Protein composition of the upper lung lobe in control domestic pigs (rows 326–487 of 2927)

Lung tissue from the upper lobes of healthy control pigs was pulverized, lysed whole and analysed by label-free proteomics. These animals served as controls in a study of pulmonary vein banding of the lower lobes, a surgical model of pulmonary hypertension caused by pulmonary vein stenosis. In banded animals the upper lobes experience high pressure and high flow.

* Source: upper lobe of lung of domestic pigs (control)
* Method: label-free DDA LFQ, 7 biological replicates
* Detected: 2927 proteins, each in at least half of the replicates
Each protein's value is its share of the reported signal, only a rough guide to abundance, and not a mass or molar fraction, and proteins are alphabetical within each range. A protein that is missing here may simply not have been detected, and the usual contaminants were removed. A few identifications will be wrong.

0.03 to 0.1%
{"gene name": "AHCY", "accession": "Q710C4", "name": "Adenosylhomocysteinase"}
{"gene name": "AKR1B1", "accession": "P80276", "name": "Aldo-keto reductase family 1 member B1"}
{"gene name": "APOH", "accession": "XP_003131314.1", "name": "beta-2-glycoprotein 1 isoform X1"}
{"gene name": "ARPC4", "accession": "XP_020923906.1", "name": "actin-related protein 2/3 complex subunit 4 isoform X2"}
{"gene name": "CAPN1", "accession": "P35750", "name": "Calpain-1 catalytic subunit"}
{"gene name": "CCT4", "accession": "XP_003125148.1", "name": "T-complex protein 1 subunit delta"}
{"gene name": "CCT6A", "accession": "XP_005662075.1", "name": "T-complex protein 1 subunit zeta"}
{"gene name": "CKAP4", "accession": "NP_001231560.1", "name": "cytoskeleton-associated protein 4"}
{"gene name": "CNN2", "accession": "XP_003354007.2", "name": "calponin-2"}
{"gene name": "DYNLL2", "accession": "XP_020922930.1", "name": "dynein light chain 2, cytoplasmic"}
{"gene name": "EIF5A", "accession": "XP_020923476.1", "name": "eukaryotic translation initiation factor 5A-1 isoform X2"}
{"gene name": "GPX1", "accession": "Q8MJ14", "name": "Glutathione peroxidase 1"}
{"gene name": "H1-2", "accession": "NP_001020387.1", "name": "histone H1.2"}
{"gene name": "HADH", "accession": "P00348", "name": "Hydroxyacyl-coenzyme A dehydrogenase, mitochondrial"}
{"gene name": "HADHA", "accession": "Q29554", "name": "Trifunctional enzyme subunit alpha, mitochondrial"}
{"gene name": "HNRNPH1", "accession": "XP_020939989.1", "name": "heterogeneous nuclear ribonucleoprotein H isoform X7"}
{"gene name": "HNRNPR", "accession": "XP_020951173.1", "name": "heterogeneous nuclear ribonucleoprotein R isoform X2"}
{"gene name": "INMT", "accession": "NP_001231662.1", "name": "indolethylamine N-methyltransferase"}
{"gene name": "ITIH1", "accession": "Q29052", "name": "Inter-alpha-trypsin inhibitor heavy chain H1"}
{"gene name": "ITIH2", "accession": "O02668", "name": "Inter-alpha-trypsin inhibitor heavy chain H2"}
{"gene name": "KPNB1", "accession": "XP_003131576.3", "name": "importin subunit beta-1"}
{"gene name": "KRT18", "accession": "XP_005652636.3", "name": "keratin, type I cytoskeletal 18"}
{"gene name": "LAMA5", "accession": "XP_020933877.1", "name": "laminin subunit alpha-5 isoform X2"}
{"gene name": "LGALS3", "accession": "XP_005660031.1", "name": "galectin-3 isoform X1"}
{"gene name": "LMNB2", "accession": "XP_003354039.2", "name": "lamin-B2"}
{"gene name": "LOC100156470", "accession": "XP_003483504.1", "name": "SEC14-like protein 3 isoform X1"}
{"gene name": "MAOA", "accession": "Q6Q2J0", "name": "Amine oxidase [flavin-containing] A"}
{"gene name": "MATR3", "accession": "XP_013850634.1", "name": "matrin-3 isoform X4"}
{"gene name": "NPM1", "accession": "XP_013846116.1", "name": "nucleophosmin"}
{"gene name": "NUMA1", "accession": "XP_020918084.1", "name": "nuclear mitotic apparatus protein 1 isoform X1"}
{"gene name": "PABPC1", "accession": "XP_001927782.1", "name": "polyadenylate-binding protein 1"}
{"gene name": "PALLD", "accession": "XP_020928969.1", "name": "palladin isoform X2"}
{"gene name": "PARVA", "accession": "XP_020938970.1", "name": "alpha-parvin"}
{"gene name": "RAB11B", "accession": "NP_001231804.1", "name": "ras-related protein Rab-11B"}
{"gene name": "RHOC", "accession": "XP_003125894.1", "name": "rho-related GTP-binding protein RhoC isoform X2"}
{"gene name": "RNH1", "accession": "P10775", "name": "Ribonuclease inhibitor"}
{"gene name": "RPLP0", "accession": "Q29214", "name": "Large ribosomal subunit protein uL10"}
{"gene name": "RPN1", "accession": "Q9GMB0", "name": "Dolichyl-diphosphooligosaccharide--protein glycosyltransferase subunit 1"}
{"gene name": "RPS12", "accession": "P46405", "name": "Small ribosomal subunit protein eS12"}
{"gene name": "SEPTIN2", "accession": "XP_020930257.1", "name": "septin-2 isoform X2"}
{"gene name": "SNX17", "accession": "XP_020943348.1", "name": "sorting nexin-17"}
{"gene name": "SQOR", "accession": "XP_020947945.1", "name": "sulfide:quinone oxidoreductase, mitochondrial isoform X1"}
{"gene name": "THY1", "accession": "XP_013834901.1", "name": "thy-1 membrane glycoprotein isoform X1"}
{"gene name": "VPS35", "accession": "XP_020949905.1", "name": "vacuolar protein sorting-associated protein 35"}

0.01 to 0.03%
{"gene": "ACE", "accession": "NP_001077410.2", "name": "angiotensin-converting enzyme isoform 2 precursor"}
{"gene": "ACLY", "accession": "XP_020921685.1", "name": "ATP-citrate synthase isoform X1"}
{"gene": "ADH5", "accession": "NP_001231762.1", "name": "alcohol dehydrogenase class-3"}
{"gene": "ADIRF", "accession": "NP_001230432.1", "name": "adipogenesis regulatory factor"}
{"gene": "AGRN", "accession": "XP_020950836.1", "name": "agrin isoform X1"}
{"gene": "AKR1C4", "accession": "NP_001033715.2", "name": "aldo-keto reductase family 1, member C-like 1"}
{"gene": "ANXA11", "accession": "XP_005671204.1", "name": "annexin A11 isoform X2"}
{"gene": "AP2A1", "accession": "XP_020950419.1", "name": "AP-2 complex subunit alpha-1 isoform X2"}
{"gene": "ARPC3", "accession": "NP_001172064.1", "name": "actin-related protein 2/3 complex subunit 3"}
{"gene": "ARPC5", "accession": "NP_001127829.1", "name": "actin-related protein 2/3 complex subunit 5"}
{"gene": "ATP1A1", "accession": "P05024", "name": "Sodium/potassium-transporting ATPase subunit alpha-1"}
{"gene": "C5", "accession": "NP_001001646.1", "name": "complement C5a anaphylatoxin precursor"}
{"gene": "CALU", "accession": "XP_003484071.1", "name": "calumenin isoform X1"}
{"gene": "CAST", "accession": "XP_020936607.1", "name": "calpastatin isoform X12"}
{"gene": "CCT7", "accession": "NP_001163993.1", "name": "T-complex protein 1 subunit eta"}
{"gene": "CDC42", "accession": "Q007T2", "name": "Cell division control protein 42 homolog"}
{"gene": "CFH", "accession": "XP_020937502.1", "name": "complement factor H isoform X2"}
{"gene": "CLU", "accession": "Q29549", "name": "Clusterin"}
{"gene": "COL6A6", "accession": "XP_020926990.1", "name": "collagen alpha-6(VI) chain"}
{"gene": "COMT", "accession": "XP_005670994.1", "name": "catechol O-methyltransferase isoform X1"}
{"gene": "COPA", "accession": "XP_001928742.1", "name": "coatomer subunit alpha isoform X2"}
{"gene": "COTL1", "accession": "XP_003361781.2", "name": "coactosin-like protein"}
{"gene": "COX5A", "accession": "XP_005666204.1", "name": "cytochrome c oxidase subunit 5A, mitochondrial"}
{"gene": "CS", "accession": "P00889", "name": "Citrate synthase, mitochondrial"}
{"gene": "CSE1L", "accession": "NP_001230144.1", "name": "exportin-2"}
{"gene": "DDAH2", "accession": "XP_020954119.1", "name": "N(G),N(G)-dimethylarginine dimethylaminohydrolase 2"}
{"gene": "DDX3X", "accession": "NP_001233132.1", "name": "ATP-dependent RNA helicase DDX3X"}
{"gene": "DNM2", "accession": "XP_020939475.1", "name": "dynamin-2 isoform X17"}
{"gene": "DYSF", "accession": "XP_013851496.2", "name": "dysferlin"}
{"gene": "ECHS1", "accession": "NP_001177104.1", "name": "enoyl-CoA hydratase, mitochondrial"}
{"gene": "EEF1B", "accession": "P29412", "name": "Elongation factor 1-beta"}
{"gene": "EEF1D", "accession": "XP_020946118.1", "name": "elongation factor 1-delta isoform X2"}
{"gene": "EFHD2", "accession": "XP_003127676.1", "name": "EF-hand domain-containing protein D2"}
{"gene": "EHD3", "accession": "XP_020943317.1", "name": "EH domain-containing protein 3"}
{"gene": "EIF3A", "accession": "XP_001928377.1", "name": "eukaryotic translation initiation factor 3 subunit A"}
{"gene": "EPRS1", "accession": "XP_020919974.1", "name": "bifunctional glutamate/proline--tRNA ligase isoform X2"}
{"gene": "ESYT1", "accession": "XP_003126310.2", "name": "extended synaptotagmin-1"}
{"gene": "F2", "accession": "Q19AZ8", "name": "Prothrombin"}
{"gene": "FBLN1", "accession": "XP_003126003.3", "name": "fibulin-1 isoform X1"}
{"gene": "FERMT3", "accession": "XP_003122642.2", "name": "fermitin family homolog 3"}
{"gene": "FLII", "accession": "XP_020923641.1", "name": "protein flightless-1 homolog isoform X1"}
{"gene": "G6PD", "accession": "XP_020936403.1", "name": "glucose-6-phosphate 1-dehydrogenase isoform X1"}
{"gene": "GBP1", "accession": "XP_020944162.1", "name": "interferon-induced guanylate-binding protein 1 isoform X1"}
{"gene": "GDI1", "accession": "XP_020936412.1", "name": "rab GDP dissociation inhibitor alpha isoform X2"}
{"gene": "GIMAP4", "accession": "XP_020934572.1", "name": "GTPase IMAP family member 4"}
{"gene": "GLO1", "accession": "XP_001927992.1", "name": "lactoylglutathione lyase"}
{"gene": "GLRX", "accession": "P12309", "name": "Glutaredoxin-1"}
{"gene": "GMPS", "accession": "XP_020925364.1", "name": "GMP synthase isoform X3"}
{"gene": "GNB1", "accession": "XP_020953154.1", "name": "guanine nucleotide-binding protein G(I)/G(S)/G(T) subunit beta-1"}
{"gene": "GPD1L", "accession": "XP_003483187.1", "name": "glycerol-3-phosphate dehydrogenase 1-like protein"}
{"gene": "GSTO1", "accession": "Q9N1F5", "name": "Glutathione S-transferase omega-1"}
{"gene": "H2AZ2", "accession": "XP_020934317.1", "name": "histone H2A.V"}
{"gene": "HDGF", "accession": "XP_001924678.3", "name": "hepatoma-derived growth factor isoform X2"}
{"gene": "HINT1", "accession": "XP_005661680.1", "name": "histidine triad nucleotide-binding protein 1"}
{"gene": "HK1", "accession": "NP_001230113.1", "name": "hexokinase-1"}
{"gene": "HNRNPAB", "accession": "NP_001106165.1", "name": "heterogeneous nuclear ribonucleoprotein A/B"}
{"gene": "HSPA4", "accession": "XP_005661711.1", "name": "heat shock 70 kDa protein 4"}
{"gene": "HSPA9", "accession": "XP_005661752.1", "name": "stress-70 protein, mitochondrial"}
{"gene": "HSPE1", "accession": "NP_999472.1", "name": "10 kDa heat shock protein, mitochondrial"}
{"gene": "HYOU1", "accession": "XP_020918614.1", "name": "hypoxia up-regulated protein 1 isoform X7"}
{"gene": "IDH1", "accession": "XP_013839887.1", "name": "isocitrate dehydrogenase cytoplasmic isoform X2"}
{"gene": "ILF2", "accession": "XP_005663466.1", "name": "interleukin enhancer-binding factor 2"}
{"gene": "INHCA", "accession": "XP_020924179.1", "name": "inhibitor of carbonic anhydrase isoform X1"}
{"gene": "ITGA1", "accession": "XP_020932428.1", "name": "integrin alpha-1"}
{"gene": "Jup", "accession": "Q8WNW3", "name": "Junction plakoglobin"}
{"gene": "KCTD12", "accession": "XP_020921390.1", "name": "BTB/POZ domain-containing protein KCTD12"}
{"gene": "KHSRP", "accession": "XP_020939646.1", "name": "far upstream element-binding protein 2 isoform X2"}
{"gene": "KNG1", "accession": "XP_013843662.2", "name": "kininogen-1 isoform X1"}
{"gene": "LAMB1", "accession": "XP_003130317.3", "name": "laminin subunit beta-1"}
{"gene": "LCN2", "accession": "NP_001231339.1", "name": "neutrophil gelatinase-associated lipocalin precursor"}
{"gene": "LMCD1", "accession": "Q5PXT2", "name": "LIM and cysteine-rich domains protein 1"}
{"gene": "LOC100520329", "accession": "XP_020922632.1", "name": "membrane primary amine oxidase"}
{"gene": "LOC780435", "accession": "NP_001072152.1", "name": "glutathione S-transferase mu 2"}
{"gene": "LRP1", "accession": "XP_020947485.1", "name": "prolow-density lipoprotein receptor-related protein 1"}
{"gene": "LYN", "accession": "XP_020945022.1", "name": "tyrosine-protein kinase Lyn isoform X3"}
{"gene": "MVP", "accession": "XP_020942084.1", "name": "major vault protein"}
{"gene": "MYO1B", "accession": "XP_020931625.1", "name": "unconventional myosin-Ib isoform X6"}
{"gene": "MYO1D", "accession": "XP_020923106.1", "name": "unconventional myosin-Id isoform X3"}
{"gene": "NAXD", "accession": "NP_001230350.1", "name": "ATP-dependent (S)-NAD(P)H-hydrate dehydratase isoform 1"}
{"gene": "NIBAN2", "accession": "XP_020924904.1", "name": "niban-like protein 1 isoform X1"}
{"gene": "NIT2", "accession": "NP_001231271.1", "name": "omega-amidase NIT2"}
{"gene": "OGDH", "accession": "XP_020934722.1", "name": "2-oxoglutarate dehydrogenase, mitochondrial isoform X3"}
{"gene": "OLA1", "accession": "XP_020931811.1", "name": "obg-like ATPase 1"}
{"gene": "PA2G4", "accession": "XP_013843758.1", "name": "proliferation-associated protein 2G4 isoform X1"}
{"gene": "PCBP2", "accession": "XP_005652579.1", "name": "poly(rC)-binding protein 2 isoform X3"}
{"gene": "PDCD6IP", "accession": "XP_020927281.1", "name": "programmed cell death 6-interacting protein isoform X2"}
{"gene": "PDLIM7", "accession": "XP_020940039.1", "name": "PDZ and LIM domain protein 7 isoform X5"}
{"gene": "PFKP", "accession": "XP_020920725.1", "name": "ATP-dependent 6-phosphofructokinase, platelet type"}
{"gene": "PGM1", "accession": "XP_020949232.1", "name": "phosphoglucomutase-1 isoform X2"}
{"gene": "PHB1", "accession": "XP_020922794.1", "name": "prohibitin"}
{"gene": "PIGR", "accession": "XP_020957875.1", "name": "polymeric immunoglobulin receptor isoform X1"}
{"gene": "PPL", "accession": "XP_003124688.4", "name": "periplakin isoform X1"}
{"gene": "PPP1CA", "accession": "NP_001038024.1", "name": "serine/threonine-protein phosphatase PP1-alpha catalytic subunit"}
{"gene": "PRKAR1A", "accession": "P07802", "name": "cAMP-dependent protein kinase type I-alpha regulatory subunit"}
{"gene": "PSMA6", "accession": "NP_001132944.1", "name": "proteasome subunit alpha type-6"}
{"gene": "PSMA7", "accession": "NP_001230581.1", "name": "proteasome subunit alpha type-7"}
{"gene": "PTMA", "accession": "NP_001153558.1", "name": "prothymosin alpha"}
{"gene": "RAB1B", "accession": "Q06AU7", "name": "Ras-related protein Rab-1B"}
{"gene": "RAB7A", "accession": "XP_020925095.1", "name": "ras-related protein Rab-7a isoform X1"}
{"gene": "RPLP1", "accession": "XP_020956355.1", "name": "60S acidic ribosomal protein P1"}
{"gene": "RPN2", "accession": "XP_020932879.1", "name": "dolichyl-diphosphooligosaccharide--protein glycosyltransferase subunit 2 isoform X4"}
{"gene": "RRBP1", "accession": "XP_020933696.1", "name": "ribosome-binding protein 1 isoform X2"}
{"gene": "RSU1", "accession": "XP_020920488.1", "name": "ras suppressor protein 1 isoform X3"}
{"gene": "RTCB", "accession": "Q19PY3", "name": "RNA-splicing ligase RtcB homolog"}
{"gene": "SDHA", "accession": "Q0QF01", "name": "Succinate dehydrogenase [ubiquinone] flavoprotein subunit, mitochondrial"}
{"gene": "SEC31A", "accession": "XP_020957516.1", "name": "protein transport protein Sec31A isoform X26"}
{"gene": "SEPTIN9", "accession": "XP_005653913.2", "name": "septin-9"}
{"gene": "SERPINC1", "accession": "NP_001123430.1", "name": "antithrombin-III precursor"}
{"gene": "SET", "accession": "XP_020927695.1", "name": "protein SET isoform X2"}
{"gene": "SLA-DRB1", "accession": "NP_001107167.1", "name": "MHC class II histocompatibility antigen SLA-DRB1 precursor"}
{"gene": "SND1", "accession": "XP_020934292.1", "name": "staphylococcal nuclease domain-containing protein 1"}
{"gene": "SOD2", "accession": "NP_999292.2", "name": "superoxide dismutase , mitochondrial"}
{"gene": "SPR", "accession": "XP_003125080.1", "name": "sepiapterin reductase"}
{"gene": "STOM", "accession": "XP_020923940.1", "name": "erythrocyte band 7 integral membrane protein"}
{"gene": "SUCLG2", "accession": "XP_003132357.4", "name": "succinate--CoA ligase subunit beta, mitochondrial isoform X1"}
{"gene": "TSNAX", "accession": "NP_001230536.1", "name": "translin-associated protein X"}
{"gene": "TTR", "accession": "P50390", "name": "Transthyretin"}
{"gene": "XPO1", "accession": "XP_020943143.1", "name": "exportin-1 isoform X1"}